Title: EIF3A, Eukaryotic translation initiation factor 3 subunit A, Homo sapiens [Q14152] (entries 1 to 257 of 1288)

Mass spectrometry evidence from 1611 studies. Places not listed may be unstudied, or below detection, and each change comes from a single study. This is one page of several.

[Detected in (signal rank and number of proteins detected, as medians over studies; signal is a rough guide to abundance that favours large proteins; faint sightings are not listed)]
• fibroblasts (Homo sapiens with Human betaherpesvirus 5) | no. 19 of 6900 (1 study)
• CHME3 cells | no. 15 of 3800 (1 study)
• TEX cells | no. 27 of 6800 (1 study)
• HFFF2 cells (Homo sapiens with Human betaherpesvirus 5) | no. 30 of 6800 (1 study)
• T2 cells | no. 27 of 4700 (1 study)
• urothelial cells (Homo sapiens with BK polyomavirus) | no. 38 of 7500 (1 study)
• urothelial cells | no. 38 of 7500 (1 study)
• K029A cells | no. 37 of 6600 (1 study)
• embryoid bodies | no. 44 of 7200 (1 study)
• renal proximal tubular epithelial cells | no. 50 of 7500 (1 study)
• renal proximal tubular epithelial cells (Homo sapiens with BK polyomavirus) | no. 50 of 7500 (1 study)
• 1BR3-hTERT cells | no. 51 of 7400 (1 study)
• RC-K8 cells | no. 57 of 7800 (1 study)
• SNU-C5 cells (Homo sapiens with Escherichia coli) | no. 64 of 9100 (1 study)
• fibroblasts (Homo sapiens with Murine respirovirus) | no. 60 of 7300 (1 study)
• giant cell tumor of bone cells | no. 59 of 7000 (1 study)
• LNCaP-abl cells | no. 31 of 1900 (1 study)
• ovarian clear cell carcinoma cells | no. 57 of 6100 (1 study)
• 1321N1 cells | no. 77 of 11000 (1 study)
• MDA-MB-231-LM2 cells | no. 56 of 5600 (1 study)
• SNU-C5 cells | no. 67 of 8000 (1 study)
• U1 cells (Homo sapiens with Human immunodeficiency virus 1) | no. 62 of 6400 (1 study)
• GSC456 glioblastoma stem cells | no. 65 of 7000 (1 study)
• RD cells (Homo sapiens with Enterovirus A71) | no. 40 of 2600 (1 study)
• HFFF-TERT fibroblasts (Homo sapiens with Human betaherpesvirus 5) | no. 66 of 7000 (2 studies, 45 to 87)
• low-grade serous ovarian cancer cells | no. 47 of 3400 (1 study)
• acute myeloid leukemia cells | no. 56 of 4300 (1 study)
• urothelial tumoroids | no. 53 of 3800 (1 study)
• HFFF2 cells | no. 72 of 6700 (1 study)
• OCI-Ly1 cells | no. 79 of 7900 (1 study)
• LS180 cells | no. 93 of 11000 (1 study)
• NALM-6 cells | no. 82 of 8100 (1 study)
• SW480 and SW620 cells | no. 55 of 3700 (1 study)
• osteosarcoma cells | no. 77 of 7100 (1 study)
• LM2 cells | no. 80 of 7400 (1 study)
• cancer cell lines | no. 78 of 6900 (2 studies, 76 to 81)
• VM-Cub-1 cells | no. 47 of 2400 (1 study)
• KM12L4a cells | no. 73 of 5600 (1 study)
• TIG-3 cells | no. 81 of 6700 (1 study)
• HaCaT cells (Homo sapiens with Human alphaherpesvirus 1) | no. 76 of 5800 (1 study)
• A549 cells (Homo sapiens with Human adenovirus C serotype 5) | no. 75 of 5600 (1 study)
• HFFF-TERT fibroblasts (Homo sapiens with Vaccinia virus) | no. 84 of 6900 (2 studies, 71 to 97)
• cultured cancer cells | no. 94 of 8300 (1 study)
• SNU-423 cells | no. 84 of 6600 (1 study)
• osteoblasts | no. 88 of 7100 (1 study)
• HFFF-TERT fibroblasts | no. 88 of 6900 (2 studies, 80 to 96)
• breast cell lines | no. 52 of 2300 (1 study)
• SW1710 cells | no. 54 of 2500 (1 study)
• KMS-34 cells | no. 74 of 4700 (1 study)
• NCI-H929 cells | no. 100 of 8500 (1 study)
• KBM-7 cells | no. 97 of 7500 (1 study)
• fibroblasts (Homo sapiens with human cytomegalovirus) | no. 93 of 6600 (1 study)
• MEL202 R625G-DEG cells | no. 100 of 7900 (1 study)
• MM6 cells | no. 89 of 5900 (1 study)
• EOL-1 cells | no. 90 of 5900 (1 study)
• cervical squamous cell carcinoma cells | no. 94 of 6300 (1 study)
• BT-549 cells | no. 92 of 5900 (4 studies, 77 to 1100)
• JJN-3 cells | no. 110 of 8400 (1 study)
• PL-21 cells | no. 91 of 5700 (1 study)
• lymphoblastoid cells | no. 74 of 3600 (2 studies, 48 to 99)
• B-ALL cells | no. 53 of 1800 (1 study)
• MCF7 and T47D cells | no. 110 of 7400 (1 study)
• urothelial tumor cells | no. 79 of 3700 (1 study)
• stem cell-derived cerebral organoids | no. 97 of 5600 (1 study)
• OKF6/TERT1 cells | no. 84 of 4100 (1 study)
• SET-2 cells | no. 100 of 5900 (1 study)
• HLE-B3 cells | no. 90 of 4600 (1 study)
• LNCaP AI cells | no. 110 of 6700 (1 study)
• Hep3B2.1-7 cells | no. 110 of 6600 (1 study)
• JeKo-1 cells | no. 100 of 5500 (1 study)
• bladder cancer cell lines | no. 96 of 4900 (1 study)
• H9 embryonic stem cells | no. 93 of 4600 (1 study)
• metastatic tumor | no. 63 of 2100 (1 study)
• liver sinusoidal endothelial cells | no. 120 of 6800 (1 study)
• A673 cells | no. 110 of 5900 (2 studies, 65 to 150)
• GP2d cells | no. 110 of 6200 (1 study)
• C-28/I2 cells | no. 90 of 3800 (1 study)
• A549-hACE2 cells (Homo sapiens with Severe acute respiratory syndrome coronavirus 2) | no. 120 of 6700 (1 study)
• 293T cells (Homo sapiens with Severe acute respiratory syndrome coronavirus 2) | no. 130 of 7600 (1 study)
• THP-1 macrophages (Homo sapiens with Vaccinia virus) | no. 120 of 7200 (1 study)
• Huh7 cells (Homo sapiens with MERS coronavirus) | no. 120 of 6900 (1 study)
• iPSC-derived neuronal cells | no. 130 of 7600 (1 study)
• UT-7 cells | no. 110 of 5900 (1 study)
• Ewing sarcoma xenograft tumors (Homo sapiens with Mus musculus) | no. 110 of 5600 (1 study)
• MOLT-4 cells | no. 110 of 5600 (2 studies, 33 to 190)
• kidney tubular epithelial cells | no. 140 of 9200 (1 study)
• bone marrow stromal stem cells | no. 92 of 3700 (1 study)
• Mono-Mac-6 cells | no. 120 of 6000 (1 study)
• NCI-H1568 cells | no. 130 of 7200 (1 study)
• luminal progenitor cells | no. 120 of 5800 (1 study)
• A549-hACE2 cells | no. 130 of 6700 (1 study)
• Huh7 cells (Homo sapiens with SARS coronavirus) | no. 120 of 6500 (1 study)
• BxPC-3 cells | no. 90 of 3300 (3 studies, 89 to 300)
• MDA-MB-468 cells | no. 120 of 5600 (5 studies, 94 to 310)
• OCI-AML5 cells | no. 120 of 5900 (1 study)
• Hs 578T cells | no. 120 of 5600 (2 studies, 56 to 190)
• PLB-985 cells | no. 120 of 5900 (1 study)
• SIG-M5 cells | no. 130 of 5800 (1 study)
• UPMD2 cells | no. 93 of 3200 (1 study)
• bronchial epithelial cells (Homo sapiens with Severe acute respiratory syndrome coronavirus 2) | no. 120 of 5400 (1 study)
• Kasumi-1 cells | no. 110 of 4500 (3 studies, 100 to 230)
• SKM-1 cells | no. 130 of 6000 (1 study)
• HEL92.1.7 cells | no. 130 of 5800 (1 study)
• pancreatic neuroendocrine neoplasm | no. 140 of 7000 (1 study)
• HCCLM3 cells | no. 130 of 5800 (1 study)
• HEK293T cells (Homo sapiens with Human immunodeficiency virus 1) | no. 50 of 800 (1 study)
• SK-N-BE(2) cells (Homo sapiens with Human alphaherpesvirus 3) | no. 130 of 5600 (1 study)
• bronchial epithelial cells (Homo sapiens with Severe acute respiratory syndrome-related coronavirus) | no. 130 of 5400 (1 study)
• naive pluripotent stem cells | no. 120 of 4300 (1 study)
• HFFF-TERT fibroblasts (Homo sapiens with human cytomegalovirus) | no. 140 of 5800 (1 study)
• Expi293F cells | no. 110 of 3400 (1 study)
• RKO cells | no. 140 of 5200 (9 studies, middle half 110 to 150)
• UM-UC-3 cells | no. 120 of 4100 (2 studies, 41 to 200)
• D283 Med cells | no. 190 of 9600 (1 study)
• iPSC-derived neural cells | no. 180 of 8300 (1 study)
• SD-1 cells | no. 150 of 5700 (1 study)
• BJ-5ta cells | no. 160 of 6400 (1 study)
• iPSC-derived retinal pigment epithelium | no. 170 of 7600 (1 study)
• valve interstitial cells | no. 180 of 7600 (1 study)
• U937 cells | no. 150 of 5400 (6 studies, 46 to 530)
• 293T cells | no. 150 of 5400 (2 studies, 130 to 160)
• GAMG cells | no. 170 of 7000 (2 studies, 140 to 200)
• HCT116 cells | no. 140 of 5100 (34 studies, middle half 100 to 290)
• A549 cells (Homo sapiens with Influenza A virus) | no. 170 of 7100 (4 studies, 130 to 590)
• iPSC-derived cardioids | no. 140 of 4600 (1 study)
• CHP-212 cells | no. 90 of 1900 (1 study)
• iPSC-derived astrocytes (Homo sapiens with JC polyomavirus) | no. 180 of 7600 (1 study)
• KG-1 cells | no. 160 of 6000 (1 study)
• placenta barrier model | no. 180 of 7000 (1 study)
• CD34+ hematopoietic stem/progenitor cells | no. 180 of 7000 (1 study)
• SU.86.86 cells | no. 190 of 7900 (1 study)
• A549-ACE2 cells | no. 160 of 5700 (3 studies, 47 to 540)
• A-498 cells | no. 160 of 5300 (2 studies, 76 to 240)
• OECM-1 cells | no. 180 of 6700 (1 study)
• iPSC-derived myoblasts | no. 160 of 5700 (1 study)
• NCI-H838 cells | no. 120 of 3100 (1 study)
• LS1034 cells | no. 200 of 7900 (1 study)
• RERF-LC-KJ cells | no. 130 of 3300 (1 study)
• RS4;11 cells | no. 170 of 5800 (1 study)
• OCI-AML2 cells | no. 160 of 5200 (2 studies)
• N/TERT-1 keratinocytes | no. 180 of 6900 (1 study)
• HEK293T cells (Homo sapiens with Human immunodeficiency virus 2) | no. 64 of 820 (1 study)
• N/TERT keratinocytes | no. 150 of 4700 (1 study)
• AC16 cells (Homo sapiens with Severe acute respiratory syndrome coronavirus 2) | no. 150 of 4400 (1 study)
• ML-2 cells | no. 170 of 5800 (1 study)
• THP-1 cells (Homo sapiens with Semliki Forest virus) | no. 160 of 4900 (1 study)
• A549-ACE2 cells (Homo sapiens with Severe acute respiratory syndrome coronavirus 2) | no. 170 of 5700 (3 studies, 56 to 530)
• nasal mucosa | no. 140 of 4000 (1 study)
• A549 cells (Homo sapiens with Influenza B virus) | no. 170 of 5300 (1 study)
• tumor pericytes | no. 170 of 5600 (1 study)
• HFF-1 cells (Homo sapiens with Human betaherpesvirus 5) | no. 170 of 5100 (1 study)
• SK-MEL-28 cells | no. 200 of 7000 (2 studies, 120 to 280)
• hepatic progenitor cells | no. 140 of 3400 (1 study)
• CD4+CCR6+ T cells | no. 170 of 5000 (1 study)
• gastric cancer cell lines | no. 210 of 7500 (1 study)
• differentiated neural progenitor cells | no. 180 of 5900 (1 study)
• Huh7 cells (Homo sapiens with Severe acute respiratory syndrome coronavirus 2) | no. 180 of 5900 (2 studies, 180 to 190)
• SCC61 cells | no. 140 of 3300 (1 study)
• TT cells | no. 220 of 8100 (1 study)
• HK-2 cells (Homo sapiens with Severe acute respiratory syndrome coronavirus 2) | no. 160 of 4300 (1 study)
• SQ20B cells | no. 140 of 3200 (1 study)
• retinal pigment epithelium | no. 210 of 7100 (1 study)
• SKOV3-IP1 cells | no. 200 of 6300 (1 study)
• KG-1a cells | no. 190 of 6000 (1 study)
• peripheral blood mononuclear cells | no. 190 of 5900 (5 studies, 61 to 1200)
• pleura | no. 190 of 5500 (1 study)
• DKFZ-BT40 cells | no. 190 of 5600 (1 study)
• WM239A cells | no. 210 of 7200 (1 study)
• COR-L24 cells | no. 230 of 8500 (1 study)
• Caco-2 cells (Homo sapiens with Severe acute respiratory syndrome coronavirus 2) | no. 180 of 5100 (4 studies, 90 to 230)
• KM12 cells | no. 190 of 5500 (2 studies, 100 to 270)
• Patu-T cells | no. 130 of 2800 (1 study)
• pericytes (Homo sapiens with Human immunodeficiency virus 1 with Severe acute respiratory syndrome coronavirus 2) | no. 210 of 6500 (1 study)
• SEM cells | no. 230 of 8100 (1 study)
• LUHMES cells | no. 180 of 4700 (2 studies, 110 to 250)
• KYSE-270 cells | no. 240 of 8300 (1 study)
• pancreatic duct-like organoids | no. 190 of 5200 (2 studies)
• SiHa cells (Homo sapiens with Human papillomavirus type 16) | no. 160 of 3900 (1 study)
• pericytes | no. 210 of 6500 (1 study)
• OCI-AML3 cells | no. 170 of 4300 (3 studies, 120 to 560)
• A431/CCKBR cells | no. 160 of 3500 (1 study)
• pericytes (Homo sapiens with Severe acute respiratory syndrome coronavirus 2) | no. 210 of 6500 (1 study)
• MDA-MB-231 cells | no. 170 of 4100 (40 studies, middle half 83 to 350)
• A1847 cells | no. 180 of 4400 (1 study)
• SK-N-SH cells (Homo sapiens with Severe acute respiratory syndrome coronavirus 2) | no. 180 of 4600 (1 study)
• SaOS-2 cells | no. 200 of 5400 (2 studies, 89 to 310)
• astrocytes (Homo sapiens with Human immunodeficiency virus 1 with Severe acute respiratory syndrome coronavirus 2) | no. 200 of 5600 (1 study)
• testis | no. 170 of 3900 (2 studies, 150 to 180)
• astrocytes (Homo sapiens with Severe acute respiratory syndrome coronavirus 2) | no. 200 of 5600 (1 study)
• bone marrow mesenchymal stem cells | no. 170 of 4000 (3 studies, 63 to 1000)
• HPNE cells | no. 190 of 4900 (1 study)
• UPMM3 cells | no. 160 of 3200 (1 study)
• enteroids | no. 220 of 6300 (1 study)
• induced pluripotent stem cells | no. 230 of 7000 (20 studies, middle half 170 to 280)
• A549 cells | no. 220 of 6100 (32 studies, middle half 130 to 420)
• MD55A3 cells | no. 240 of 7700 (1 study)
• ChiPS4 cells | no. 180 of 3900 (1 study)
• ERα-CALUX cells | no. 200 of 4700 (1 study)
• WPMY-1 cells | no. 160 of 3100 (1 study)
• Panc 10.05 cells | no. 210 of 5500 (1 study)
• DKFZ-BT66 cells | no. 220 of 5700 (1 study)
• Ramos cells | no. 190 of 4500 (5 studies, 130 to 390)
• synovial membrane | no. 240 of 7000 (1 study)
• aortic smooth muscle cells | no. 210 of 5300 (1 study)
• A549 cells (Homo sapiens with Severe acute respiratory syndrome coronavirus 2) | no. 180 of 4100 (4 studies, 53 to 580)
• NCM460 cells | no. 110 of 1300 (1 study)
• U2OS cells | no. 200 of 4800 (20 studies, middle half 130 to 440)
• T-REx-293 cells | no. 250 of 7100 (2 studies, 130 to 370)
• myoblasts (Homo sapiens with Zika virus) | no. 170 of 3300 (1 study)
• dermal microvascular endothelial cells | no. 240 of 6700 (2 studies, 150 to 330)
• embryonic stem cells | no. 250 of 7100 (6 studies, 29 to 1100)
• dermal lymphatic endothelial cells | no. 200 of 4600 (1 study)
• NB4 cells | no. 210 of 4900 (2 studies, 150 to 280)
• ME-1 cells | no. 230 of 5800 (1 study)
• NT2-D1 cells | no. 210 of 4800 (1 study)
• JSQ-3 cells | no. 180 of 3300 (1 study)
• mammary epithelial and breast cancer cell lines | no. 200 of 4300 (1 study)
• H4 neuroglioma cells | no. 180 of 3500 (1 study)
• Huh1 cells | no. 240 of 5900 (2 studies, 87 to 390)
• Flp-In 293 cells | no. 270 of 7700 (1 study)
• mesenchymal stem cells | no. 220 of 4800 (4 studies, 140 to 710)
• WM-266-4 cells | no. 160 of 2500 (1 study)
• HBEC3-KT cells | no. 210 of 4600 (1 study)
• Panc-1 cells | no. 240 of 5600 (8 studies, middle half 180 to 310)
• 92-1 cells | no. 170 of 2900 (1 study)
• DLD-1 cells | no. 200 of 3800 (9 studies, middle half 150 to 500)
• peripheral blood leukemia cells | no. 240 of 5600 (3 studies, 230 to 280)
• CD34+ bone marrow cells | no. 200 of 4100 (1 study)
• stem cell-derived cardiomyocyte aggregates | no. 200 of 4000 (1 study)
• HSMM-C3 cells | no. 200 of 4100 (1 study)
• Ewing sarcoma cells | no. 270 of 7300 (1 study)
• UPMM2 cells | no. 180 of 3000 (1 study)
• SK-N-BE(2) cells | no. 260 of 6600 (2 studies, 140 to 380)
• SW1990 cells | no. 270 of 7000 (1 study)
• iPS cells | no. 190 of 3400 (5 studies, 150 to 460)
• WI-38 cells | no. 160 of 2500 (1 study)
• HEK293T cells | no. 230 of 4700 (50 studies, middle half 120 to 400)
• U251 cells | no. 240 of 5400 (3 studies, 140 to 710)
• triple-negative breast cancer cells | no. 160 of 2300 (1 study)
• HepAD38 cells | no. 220 of 4400 (1 study)
• activated CD4+ T cells | no. 200 of 3400 (1 study)
• OSU-CLL cells | no. 98 of 840 (1 study)
• PSN1 cells | no. 320 of 8900 (1 study)
• HCC827 cells | no. 230 of 4500 (2 studies, 55 to 400)
• NB1 cells | no. 310 of 8300 (2 studies, 88 to 540)
• lentoid bodies | no. 320 of 8700 (1 study)
• memory T cells | no. 260 of 5500 (1 study)
• OV81.2 cells | no. 290 of 7200 (1 study)
• cancer-associated fibroblasts | no. 280 of 6700 (2 studies, 100 to 460)
• cultured breast cell line | no. 290 of 6900 (1 study)
• myoblasts | no. 180 of 2700 (2 studies)
• naive T cells | no. 260 of 5400 (1 study)
• HEK293A cells | no. 230 of 4400 (1 study)
• bone marrow reticulocytes | no. 150 of 1700 (1 study)
• ACHN cells | no. 210 of 3400 (1 study)
• hTERT RPE-1 cells | no. 310 of 7100 (3 studies, 84 to 330)
• nasal epithelium ALI culture (Homo sapiens with Severe acute respiratory syndrome coronavirus 2) | no. 240 of 4300 (1 study)